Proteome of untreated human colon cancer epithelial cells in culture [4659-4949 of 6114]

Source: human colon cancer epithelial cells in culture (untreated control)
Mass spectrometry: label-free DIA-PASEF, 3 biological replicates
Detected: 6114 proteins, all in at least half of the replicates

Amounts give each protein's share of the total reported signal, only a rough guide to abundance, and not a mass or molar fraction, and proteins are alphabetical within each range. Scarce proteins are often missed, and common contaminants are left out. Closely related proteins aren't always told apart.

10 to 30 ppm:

| Gene name | Protein |
| --- | --- |
| AACS | Acetoacetyl-CoA synthetase |
| ACAA2 | 3-ketoacyl-CoA thiolase, mitochondrial |
| ACD | Adrenocortical dysplasia protein homolog |
| ACSL1 | Long-chain-fatty-acid--CoA ligase 1 |
| ACTR6 | Actin-related protein 6 |
| ACTR8 | Actin-related protein 8 |
| ADAP1 | Arf-GAP with dual PH domain-containing protein 1 |
| AFAP1 | Actin filament-associated protein 1 |
| AFTPH | Aftiphilin |
| AGAP3 | Arf-GAP with GTPase, ANK repeat and PH domain-containing protein 3 |
| AKT2 | RAC-beta serine/threonine-protein kinase |
| ALAD | Delta-aminolevulinic acid dehydratase |
| ALAS1 | 5-aminolevulinate synthase, non-specific, mitochondrial |
| ALG1 | Chitobiosyldiphosphodolichol beta-mannosyltransferase |
| ALG2 | Alpha-1,3/1,6-mannosyltransferase ALG2 |
| ALKBH1 | Nucleic acid dioxygenase ALKBH1 |
| ANKRD28 | Serine/threonine-protein phosphatase 6 regulatory ankyrin repeat subunit A |
| ANKRD39 | Ankyrin repeat domain-containing protein 39 |
| ANKZF1 | tRNA endonuclease ANKZF1 |
| AP5B1 | AP-5 complex subunit beta-1 |
| AP5Z1 | AP-5 complex subunit zeta-1 |
| APOL2 | Apolipoprotein L2 |
| APPL2 | DCC-interacting protein 13-beta |
| ARID4A | AT-rich interactive domain-containing protein 4A |
| ATG101 | Autophagy-related protein 101 |
| ATG16L1 | Autophagy-related protein 16-1 |
| ATL2 | Atlastin-2 |
| ATP2B4 | Plasma membrane calcium-transporting ATPase 4 |
| BCKDK | Branched-chain alpha-ketoacid dehydrogenase kinase |
| BCL9 | B-cell CLL/lymphoma 9 protein |
| BIRC5 | Baculoviral IAP repeat-containing protein 5 |
| BLOC1S4 | Biogenesis of lysosome-related organelles complex 1 subunit 4 |
| BRPF3 | Bromodomain and PHD finger-containing protein 3 |
| BTBD10 | BTB/POZ domain-containing protein 10 |
| BUB1 | Mitotic checkpoint serine/threonine-protein kinase BUB1 |
| C1orf198 | Uncharacterized protein C1orf198 |
| C2orf49 | Ashwin |
| C3orf38 | Uncharacterized protein C3orf38 |
| CAMSAP2 | Calmodulin-regulated spectrin-associated protein 2 |
| CARMIL1 | F-actin-uncapping protein LRRC16A |
| CARS2 | Probable cysteine--tRNA ligase, mitochondrial |
| CCDC117 | Coiled-coil domain-containing protein 117 |
| CDC42EP2 | Cdc42 effector protein 2 |
| CDK2AP1 | Cyclin-dependent kinase 2-associated protein 1 |
| CDKAL1 | Threonylcarbamoyladenosine tRNA methylthiotransferase |
| CDS2 | Phosphatidate cytidylyltransferase 2 |
| CEBPB | CCAAT/enhancer-binding protein beta |
| CEP55 | Centrosomal protein of 55 kDa |
| CFAP97 | Cilia- and flagella-associated protein 97 |
| CHAC2 | Glutathione-specific gamma-glutamylcyclotransferase 2 |
| CHMP4C | Charged multivesicular body protein 4c |
| CLMN | Calmin |
| COG2 | Conserved oligomeric Golgi complex subunit 2 |
| COQ7 | NADPH-dependent 3-demethoxyubiquinone 3-hydroxylase, mitochondrial |
| COQ8B | Atypical kinase COQ8B, mitochondrial |
| COX16 | Cytochrome c oxidase assembly protein COX16 homolog, mitochondrial |
| CPNE8 | Copine-8 |
| CRYBG1 | Beta/gamma crystallin domain-containing protein 1 |
| CRYBG3 | Very large A-kinase anchor protein |
| CTBS | Di-N-acetylchitobiase |
| CYTH2 | Cytohesin-2 |
| DAP | Death-associated protein 1 |
| DENND4C | DENN domain-containing protein 4C |
| DIRAS1 | GTP-binding protein Di-Ras1 |
| DNAAF2 | Protein kintoun |
| DNAJC19 | Mitochondrial import inner membrane translocase subunit TIM14 |
| DSN1 | Kinetochore-associated protein DSN1 homolog |
| DUSP11 | RNA/RNP complex-1-interacting phosphatase |
| DYNC2I2 | Cytoplasmic dynein 2 intermediate chain 2 |
| EAF1 | ELL-associated factor 1 |
| ECD | Protein ecdysoneless homolog |
| EHHADH | Peroxisomal bifunctional enzyme |
| ELMOD2 | ELMO domain-containing protein 2 |
| ELP6 | Elongator complex protein 6 |
| EP400 | E1A-binding protein p400 |
| EPS8L1 | Epidermal growth factor receptor kinase substrate 8-like protein 1 |
| EXOG | Nuclease EXOG, mitochondrial |
| FABP6 | Gastrotropin |
| FAM76B | Protein FAM76B |
| FBH1 | F-box DNA helicase 1 |
| FBXL18 | F-box/LRR-repeat protein 18 |
| FBXO28 | F-box only protein 28 |
| FIBP | Acidic fibroblast growth factor intracellular-binding protein |
| FNDC3A | Fibronectin type-III domain-containing protein 3A |
| FOCAD | Focadhesin |
| FOSL1 | Fos-related antigen 1 |
| FRYL | Protein furry homolog-like |
| FSAF1 | 40S small subunit processome assembly factor 1 |
| GATB | Glutamyl-tRNA(Gln) amidotransferase subunit B, mitochondrial |
| GMPR | GMP reductase 1 |
| GOLGA1 | Golgin subfamily A member 1 |
| GPATCH2 | G patch domain-containing protein 2 |
| GPBP1L1 | Vasculin-like protein 1 |
| GPC1 | Glypican-1 |
| GRHL2 | Grainyhead-like protein 2 homolog |
| GSDME | Gasdermin-E |
| GSTCD | Glutathione S-transferase C-terminal domain-containing protein |
| GTF2H5 | General transcription factor IIH subunit 5 |
| GTPBP6 | Putative GTP-binding protein 6 |
| GUF1 | Translation factor GUF1, mitochondrial |
| GUK1 | Guanylate kinase |
| H6PD | GDH/6PGL endoplasmic bifunctional protein |
| HACL1 | 2-hydroxyacyl-CoA lyase 1 |
| HAUS5 | HAUS augmin-like complex subunit 5 |
| HDDC3 | Guanosine-3',5'-bis(diphosphate) 3'-pyrophosphohydrolase MESH1 |
| HECTD3 | E3 ubiquitin-protein ligase HECTD3 |
| HIGD2A | HIG1 domain family member 2A, mitochondrial |
| HJURP | Holliday junction recognition protein |
| HOMER1 | Homer protein homolog 1 |
| HSD17B8 | (3R)-3-hydroxyacyl-CoA dehydrogenase |
| IBA57 | Iron-sulfur cluster assembly factor IBA57, mitochondrial |
| ILVBL | 2-hydroxyacyl-CoA lyase 2 |
| INO80C | INO80 complex subunit C |
| INTS1 | Integrator complex subunit 1 |
| INTS12 | Integrator complex subunit 12 |
| ITGA5 | Integrin alpha-5 |
| ITPK1 | Inositol-tetrakisphosphate 1-kinase |
| ITPR3 | Inositol 1,4,5-trisphosphate-gated calcium channel ITPR3 |
| ITSN1 | Intersectin-1 |
| ITSN2 | Intersectin-2 |
| IVD | Isovaleryl-CoA dehydrogenase, mitochondrial |
| JAK1 | Tyrosine-protein kinase JAK1 |
| JPH1 | Junctophilin-1 |
| KANK2 | KN motif and ankyrin repeat domain-containing protein 2 |
| KAT6A | Histone acetyltransferase KAT6A |
| KDM3A | Lysine-specific demethylase 3A |
| KHDC4 | KH homology domain-containing protein 4 |
| KIF14 | Kinesin-like protein KIF14 |
| KIF1B | Kinesin-like protein KIF1B |
| KIF20B | Kinesin-like protein KIF20B |
| KLHL36 | Kelch-like protein 36 |
| KLHL42 | Kelch-like protein 42 |
| L3MBTL3 | Lethal(3)malignant brain tumor-like protein 3 |
| LAMB2 | Laminin subunit beta-2 |
| LCOR | Ligand-dependent corepressor |
| LCP1 | Plastin-2 |
| LENG1 | Leukocyte receptor cluster member 1 |
| LIN54 | Protein lin-54 homolog |
| LMO7 | LIM domain only protein 7 |
| LRRC41 | Leucine-rich repeat-containing protein 41 |
| LRRC42 | Leucine-rich repeat-containing protein 42 |
| MAGT1 | Dolichyl-diphosphooligosaccharide--protein glycosyltransferase subunit MAGT1 |
| MAPK13 | Mitogen-activated protein kinase 13 |
| MASTL | Serine/threonine-protein kinase greatwall |
| MBOAT7 | Membrane-bound acylglycerophosphatidylinositol O-acyltransferase MBOAT7 |
| MBP | Myelin basic protein |
| MCU | Calcium uniporter protein, mitochondrial |
| MDM2 | E3 ubiquitin-protein ligase Mdm2 |
| MECR | Enoyl-[acyl-carrier-protein] reductase, mitochondrial |
| MED28 | Mediator of RNA polymerase II transcription subunit 28 |
| MED7 | Mediator of RNA polymerase II transcription subunit 7 |
| MEF2D | Myocyte-specific enhancer factor 2D |
| MKRN1 | E3 ubiquitin-protein ligase makorin-1 |
| MON2 | Protein MON2 homolog |
| MORC2 | ATPase MORC2 |
| MRPL32 | Large ribosomal subunit protein bL32m |
| MRTFB | Myocardin-related transcription factor B |
| MSL1 | Male-specific lethal 1 homolog |
| MTCL2 | Microtubule cross-linking factor 2 |
| MTMR12 | Myotubularin-related protein 12 |
| MYO5C | Unconventional myosin-Vc |
| NADK | NAD kinase |
| NADK2 | NAD kinase 2, mitochondrial |
| NBEAL2 | Neurobeachin-like protein 2 |
| NCOA2 | Nuclear receptor coactivator 2 |
| NDC80 | Kinetochore protein NDC80 homolog |
| NDRG2 | Protein NDRG2 |
| NEDD4 | E3 ubiquitin-protein ligase NEDD4 |
| NF2 | Merlin |
| NFRKB | Nuclear factor related to kappa-B-binding protein |
| NKAP | NF-kappa-B-activating protein |
| NME7 | Nucleoside diphosphate kinase homolog 7 |
| NR2F1 | COUP transcription factor 1 |
| NRBF2 | Nuclear receptor-binding factor 2 |
| NUDT19 | Acyl-coenzyme A diphosphatase NUDT19 |
| OARD1 | ADP-ribose glycohydrolase OARD1 |
| OTUD5 | OTU domain-containing protein 5 |
| OTULIN | Ubiquitin thioesterase otulin |
| PALS1 | Protein PALS1 |
| PAN3 | PAN2-PAN3 deadenylation complex subunit PAN3 |
| PARD6B | Partitioning defective 6 homolog beta |
| PATL1 | Protein PAT1 homolog 1 |
| PATZ1 | POZ-, AT hook-, and zinc finger-containing protein 1 |
| PDK3 | [Pyruvate dehydrogenase (acetyl-transferring)] kinase isozyme 3, mitochondrial |
| PGPEP1 | Pyroglutamyl-peptidase 1 |
| PHACTR2 | Phosphatase and actin regulator 2 |
| PHF20L1 | PHD finger protein 20-like protein 1 |
| PICK1 | PRKCA-binding protein |
| PLA2G15 | Lysosomal phospholipase A and acyltransferase |
| PLCD3 | 1-phosphatidylinositol 4,5-bisphosphate phosphodiesterase delta-3 |
| PNPLA2 | Patatin-like phospholipase domain-containing protein 2 |
| PNPLA6 | Patatin-like phospholipase domain-containing protein 6 |
| POGLUT2 | Protein O-glucosyltransferase 2 |
| POLG2 | DNA polymerase subunit gamma-2 |
| POLR3C | DNA-directed RNA polymerase III subunit RPC3 |
| POLR3H | DNA-directed RNA polymerase III subunit RPC8 |
| POMK | Protein O-mannose kinase |
| PRKAG2 | 5'-AMP-activated protein kinase subunit gamma-2 |
| PRKAR1B | cAMP-dependent protein kinase type I-beta regulatory subunit |
| PRNP | Major prion protein |
| PSTPIP2 | Proline-serine-threonine phosphatase-interacting protein 2 |
| PTPN9 | Tyrosine-protein phosphatase non-receptor type 9 |
| RAB11FIP2 | Rab11 family-interacting protein 2 |
| RAB11FIP5 | Rab11 family-interacting protein 5 |
| RAI1 | Retinoic acid-induced protein 1 |
| RAPH1 | Ras-associated and pleckstrin homology domains-containing protein 1 |
| RBCK1 | RanBP-type and C3HC4-type zinc finger-containing protein 1 |
| RBM15B | Putative RNA-binding protein 15B |
| RBM47 | RNA-binding protein 47 |
| RILPL1 | RILP-like protein 1 |
| RIOK3 | Serine/threonine-protein kinase RIO3 |
| RNF10 | E3 ubiquitin-protein ligase RNF10 |
| RNF31 | E3 ubiquitin-protein ligase RNF31 |
| RPS6KA5 | Ribosomal protein S6 kinase alpha-5 |
| RRN3 | RNA polymerase I-specific transcription initiation factor RRN3 |
| RSBN1 | Lysine-specific demethylase 9 |
| S100A2 | Protein S100-A2 |
| SACM1L | Phosphatidylinositol-3-phosphatase SAC1 |
| SDHAF2 | Succinate dehydrogenase assembly factor 2, mitochondrial |
| SELENOO | Protein adenylyltransferase SelO, mitochondrial |
| SENP6 | Sentrin-specific protease 6 |
| SETD2 | Histone-lysine N-methyltransferase SETD2 |
| SH2D3A | SH2 domain-containing protein 3A |
| SH3BP4 | SH3 domain-binding protein 4 |
| SH3BP5L | SH3 domain-binding protein 5-like |
| SH3RF1 | E3 ubiquitin-protein ligase SH3RF1 |
| SHOC2 | Leucine-rich repeat protein SHOC-2 |
| SKIC3 | Superkiller complex protein 3 |
| SLC25A19 | Mitochondrial thiamine pyrophosphate carrier |
| SLC38A2 | Sodium-coupled neutral amino acid symporter 2 |
| SMAD1 | Mothers against decapentaplegic homolog 1 |
| SMARCAL1 | SWI/SNF-related matrix-associated actin-dependent regulator of chromatin subfamily A-like protein 1 |
| SMC5 | Structural maintenance of chromosomes protein 5 |
| SMURF2 | E3 ubiquitin-protein ligase SMURF2 |
| SPA17 | Sperm surface protein Sp17 |
| SPC25 | Kinetochore protein Spc25 |
| SPRYD7 | SPRY domain-containing protein 7 |
| SREK1IP1 | Protein SREK1IP1 |
| SRR | Serine racemase |
| SSBP3 | Single-stranded DNA-binding protein 3 |
| SSH1 | Protein phosphatase Slingshot homolog 1 |
| STX4 | Syntaxin-4 |
| SYF2 | Pre-mRNA-splicing factor SYF2 |
| SYPL1 | Synaptophysin-like protein 1 |
| TADA2B | Transcriptional adapter 2-beta |
| TANK | TRAF family member-associated NF-kappa-B activator |
| TBCC | Tubulin-specific chaperone C |
| TCF3 | Transcription factor E2-alpha |
| TDRKH | Tudor and KH domain-containing protein |
| TFDP1 | Transcription factor Dp-1 |
| THAP11 | THAP domain-containing protein 11 |
| THOC5 | THO complex subunit 5 |
| TMX3 | Protein disulfide-isomerase TMX3 |
| TNRC6A | Trinucleotide repeat-containing gene 6A protein |
| TOM1L2 | TOM1-like protein 2 |
| TONSL | Tonsoku-like protein |
| TPRG1L | Tumor protein p63-regulated gene 1-like protein |
| TRABD | TraB domain-containing protein |
| TRAF7 | E3 ubiquitin-protein ligase TRAF7 |
| TRAPPC8 | Trafficking protein particle complex subunit 8 |
| TRAPPC9 | Trafficking protein particle complex subunit 9 |
| TRRAP | Transformation/transcription domain-associated protein |
| TTC39C | Tetratricopeptide repeat protein 39C |
| TUBGCP4 | Gamma-tubulin complex component 4 |
| UBE2J2 | Ubiquitin-conjugating enzyme E2 J2 |
| UBR1 | E3 ubiquitin-protein ligase UBR1 |
| UBR2 | E3 ubiquitin-protein ligase UBR2 |
| UBR3 | E3 ubiquitin-protein ligase UBR3 |
| UIMC1 | BRCA1-A complex subunit RAP80 |
| UPP1 | Uridine phosphorylase 1 |
| URB2 | Unhealthy ribosome biogenesis protein 2 homolog |
| USP34 | Ubiquitin carboxyl-terminal hydrolase 34 |
| UVSSA | UV-stimulated scaffold protein A |
| VCAN | Versican core protein |
| VPS11 | Vacuolar protein sorting-associated protein 11 homolog |
| VPS26B | Vacuolar protein sorting-associated protein 26B |
| WDR47 | WD repeat-containing protein 47 |
| WDR73 | Integrator complex assembly factor WDR73 |
| WDR76 | WD repeat-containing protein 76 |
| WIPF3 | WAS/WASL-interacting protein family member 3 |
| WWP1 | NEDD4-like E3 ubiquitin-protein ligase WWP1 |
| XRN1 | 5'-3' exoribonuclease 1 |
| YPEL5 | Protein yippee-like 5 |
| ZMYM3 | Zinc finger MYM-type protein 3 |
| ZNF280D | Zinc finger protein 280D |
| ZNF330 | Zinc finger protein 330 |
| ZNF397 | Zinc finger protein 397 |
| ZNF48 | Zinc finger protein 48 |
| ZNF579 | Zinc finger protein 579 |
| ZNF609 | Zinc finger protein 609 |
| ZNF644 | Zinc finger protein 644 |